# Escherichia coli Spermidine/putrescine import ATP-binding protein PotA (potA)

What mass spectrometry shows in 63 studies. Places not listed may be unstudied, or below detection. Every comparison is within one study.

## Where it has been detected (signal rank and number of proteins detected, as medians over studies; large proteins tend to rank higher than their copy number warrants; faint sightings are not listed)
  cultured cells (Escherichia coli with Escherichia virus T7) [no. 350 of 2700 (1 study)]
  cultured cells (Escherichia coli with Escherichia phage hildybeyeler) [no. 600 of 2400 (1 study)]
  adhered cells [no. 440 of 1000 (1 study)]
  biofilm [no. 780 of 2100 (2 studies, 780 to 790)]
  cultured cells [no. 800 of 1800 (51 studies, middle half 610 to 930)]
  cultured cells (Escherichia coli with Eggerthella lenta) [no. 740 of 1300 (1 study)]
  cultured cells (Escherichia coli with Piromyces finnis) [no. 1000 of 1600 (1 study)]

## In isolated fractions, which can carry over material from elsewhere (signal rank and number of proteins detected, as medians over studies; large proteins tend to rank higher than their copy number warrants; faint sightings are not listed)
  cultured cells, membrane vesicles, gradient fraction 4 [no. 55 of 2000 (1 study)]
  cultured cells, membrane vesicles, gradient fraction 5 [no. 56 of 2000 (1 study)]
  cultured cells, membrane vesicles, gradient fraction 3 [no. 52 of 1600 (1 study)]
  cultured cells, membrane vesicles, gradient fraction 6 [no. 79 of 2000 (1 study)]
  cultured cells, membrane vesicles, gradient fraction 2 [no. 60 of 760 (1 study)]
  cultured cells, membrane vesicles, gradient fraction 7 [no. 110 of 2000 (1 study)]
  cultured cells, membrane vesicles, gradient fraction 11 [no. 150 of 1900 (1 study)]
  cultured cells, membranes [no. 180 of 1600 (2 studies, 88 to 270)]
  cultured cells, membrane vesicles, gradient fraction 8 [no. 200 of 2000 (1 study)]
  cultured cells, 50S ribosomal particles [no. 140 of 860 (1 study)]
  cultured cells, 30S ribosomal particles [no. 160 of 1000 (1 study)]
  cultured cells, insoluble fraction [no. 230 of 2000 (2 studies, 180 to 280)]
  cultured cells, Tris/Triton X-100-soluble fraction [no. 170 of 820 (1 study)]
  cultured cells, 40S particles [no. 200 of 1000 (1 study)]
  cultured cells, 20S particles [no. 300 of 1100 (1 study)]
  cultured cells, protein aggregates [no. 670 of 2400 (1 study)]

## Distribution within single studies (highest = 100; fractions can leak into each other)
  fractions of cultured cells: membrane vesicles, gradient fraction 4 100, membrane vesicles, gradient fraction 3 93, membrane vesicles, gradient fraction 5 79, membrane vesicles, gradient fraction 2 66, down to membrane vesicles 30
  fractions of cultured cells: Tris/Triton X-100-soluble fraction 100, Tris/SDS-soluble fraction 33

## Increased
  dnaKJ deletion vs wild type, in Escherichia coli MG1655 cells grown in LB: 1.7x (n=2)
  periplasmic hGH production (DsbA signal peptide) vs empty vector, in Escherichia coli W3110 Δrha cells carrying a rhamnose-inducible expression vector, grown in LB: 1.7x (n=3)
  periplasmic hGH production (Hbp signal peptide) vs empty vector, in Escherichia coli W3110 Δrha cells carrying a rhamnose-inducible expression vector, grown in LB: 1.6x (n=3)
  periplasmic hGH production (OmpA signal peptide) vs empty vector, in Escherichia coli W3110 Δrha cells carrying a rhamnose-inducible expression vector, grown in LB: 1.6x (n=3)
  45 min outgrowth vs stationary phase (0 min), in Escherichia coli K-12 cells growing in LB: 3.4x (n=2)
  90 min outgrowth vs stationary phase (0 min), in Escherichia coli K-12 cells growing in LB: 7.8x (n=2)
  reduced CM-AMP1 (sub-lethal) vs untreated, in Escherichia coli K-12 cultures: 1.7x (n=5)
  corramycin (0.125x MIC) vs DMSO, in Escherichia coli ATCC 25922 cells grown in LB to early stationary phase: 1.9x (n=4)
  glucose plus casamino acids vs glucose only, strain LY177, in Escherichia coli cells grown in M9 minimal medium: 1.6x (n=3)

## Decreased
  rpoB H526Y mutant vs wild type, in Escherichia coli MG1655 cultures grown to mid-log phase: 1.6x (n=3)
  evolved K4Me1 vs K4e parental strain, during mevalonate production, in engineered formatotrophic Escherichia coli K4 strains carrying the mevalonate pathway plasmid: 3.3x (n=4)
  K4M* strain vs K4e parental strain, in engineered formatotrophic Escherichia coli K4 strains: 1.9x (n=3)
  evolved K4Me1 vs K4e parental strain, in engineered formatotrophic Escherichia coli K4 strains: 7.1x (n=3)
  evolved K4Me2 vs K4e parental strain, in engineered formatotrophic Escherichia coli K4 strains: 1.8x (n=3)
  strain LY177 vs strain BW25113, both in glucose, in Escherichia coli cells grown in M9 minimal medium: 1.7x (n=3)
  stationary phase (22 h) vs exponential phase (3 h), in Escherichia coli BLR(DE3) cells grown in Luria Bertani broth: 3.7x (n=5)
  0.05 mM IPTG vs no IPTG, phaB plasmid, in engineered E. coli strain MX203 cultures: 2.5x (n=3)
  0.5 mM IPTG vs no IPTG, phaB plasmid, in engineered E. coli strain MX203 cultures: 2.7x (n=3)

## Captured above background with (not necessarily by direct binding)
  DXPS-ABP 1 adduct pull-down vs biotin control, in pull-downs from Escherichia coli MG1655 lysate with immobilized DXPS-ABP 1 adducts: 2.4x (n=3, technical repeats)

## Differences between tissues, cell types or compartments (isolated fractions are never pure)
  Tris/Triton X-100-soluble fraction vs Tris-soluble fraction, in Escherichia coli K-12 MG1655 cells grown in LB to early stationary phase: quantified only in Triton-soluble (n=3)
  Tris/SDS-soluble fraction vs Tris-soluble fraction, in Escherichia coli K-12 MG1655 cells grown in LB to early stationary phase: quantified only in SDS-soluble (n=3)